Title: 60S ribosomal protein L14 (5574844) in Aedes aegypti

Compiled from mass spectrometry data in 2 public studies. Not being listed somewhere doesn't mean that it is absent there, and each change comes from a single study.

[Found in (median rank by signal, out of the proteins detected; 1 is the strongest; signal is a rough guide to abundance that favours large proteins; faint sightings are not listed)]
• adult female	no. 60 of 450 (1 study)
• larva	no. 110 of 860 (1 study)
• testis (Aedes aegypti with Wolbachia pipientis)	no. 380 of 2400 (1 study)
• embryo (Aedes aegypti with Wolbachia pipientis)	no. 310 of 1000 (1 study)